## Oryza sativa Os04g0663700 protein (Os04g0663700)

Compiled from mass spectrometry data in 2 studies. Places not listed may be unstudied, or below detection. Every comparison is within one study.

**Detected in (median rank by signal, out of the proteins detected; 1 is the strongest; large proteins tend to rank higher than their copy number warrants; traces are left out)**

- shoot; rank 3000 of 4300 (1 study)
- shoot (Oryza sativa with Rhizoctonia solani); rank 3000 of 4300 (1 study)
- leaf; rank 6600 of 10000 (1 study)